## Lipids in cecal contents of 129S1/SvImJ mice on chow

Cecal contents from 129S1/SvImJ mice fed standard chow were homogenised in water. Lipids were extracted with isopropanol and measured by reversed-phase LC-MS in positive mode. Cecal contents mix undigested dietary lipid, biliary phospholipid, shed host cells and gut bacteria.

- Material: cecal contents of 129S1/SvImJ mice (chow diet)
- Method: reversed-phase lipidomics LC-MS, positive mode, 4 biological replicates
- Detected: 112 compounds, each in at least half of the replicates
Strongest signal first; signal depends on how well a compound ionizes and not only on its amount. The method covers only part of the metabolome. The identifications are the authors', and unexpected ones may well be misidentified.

TG 51:2; PC 34:2; PC 36:4; TG 53:2; PC 34:1; TG 51:3; TG 51:1; PC 36:3; PC 16:0_20:4; PC 36:2; TG 51:0; PC 36:1; PE P-36:4 or PE O-36:5: seen in 2 of 4; TG 53:3; PC 32:0; PC 38:4; PS 36:0; PE P-38:4 or PE O-38:5: seen in 2 of 4; SM 18:1;O2/16:0; TG 49:2; TG 49:1; PC 34:3; TG 55:3; PC 38:6; PC 32:1; TG 55:2; PS 36:2; PC P-34:1; LPC 18:0; LPC 16:0.
PE 38:4; PE 36:4: seen in 2 of 4; CE 18:2; PE 36:2; PE P-34:1 or PE O-34:2; PC 40:6; PC 38:3; PC P-16:0/20:4 or PC O-16:1/20:4; PE 38:2; PC P-34:1 or PC O-34:2; TG 49:3; TG 49:0; PE 34:2; PE 36:1; PC 34:0; PE 36:3; PC P-34:2 or PC O-34:3; CE 20:3; SM 18:1;O2/24:0; PE P-36:2 or PE O-36:3; PS 18:0_22:6; PC 40:9; PE P-38:6 or PE O-38:7; PE P-40:6 or PE O-40:7; TG 47:1; PC 38:2; TG 47:0; PC P-36:1 or PC O-36:2; LPC 20:3; SM 18:1;O2/18:0.
CE 18:1; PE P-36:1 or PE O-36:2; PE 40:6; PS 34:0; Cer 18:1;O2/16:0; LPC 18:1; TG 47:2; PC 32:2; PC 30:0; PS 36:1; SM 18:1;O2/24:1; CE 20:4; PE P-36:3 or PE O-36:4; PC P-38:5 or PC O-38:6; PC 40:10: seen in 2 of 4; Cer 18:1;O2/24:0; CE 22:6; SM 18:1;O2/22:0; PE 34:0; LPE 18:0; PE P-34:2 or PE O-34:3; TG 45:0; PE 38:6; Cer 18:1;O2/24:1; LPC 18:2; Cer 18:1;O2/22:0; LPE 16:0; PC P-38:6 or PC O-38:7; PC P-36:0 or PC O-36:1; Sphingosine.
CE 20:5; TG 45:1; PI 38:4; PE 32:0; PC 36:0; PE 36:0; CE 18:0; PE 32:1; PC P-36:3 or PC O-36:4: seen in 3 of 4; PC P-36:2 or PC O-36:3: seen in 3 of 4; CE 18:3; SM 18:1;O2/14:0; CE 16:0; PS 34:1; LPE 18:1; SM 18:1;O2/16:1: seen in 3 of 4; LPE 18:2; PS 38:4: seen in 2 of 4; LPC 20:5: seen in 2 of 4; LPC 16:1; LPC 14:0; PE 38:5.

Diacyl phosphatidylcholines such as PC 34:2, 34:1 and 36:4 rank high; these are typical of bile. Triacylglycerols with odd total carbon numbers (51 and 53) are prominent. Different lipid classes ionise with different efficiency, so ranks across classes are only a rough guide.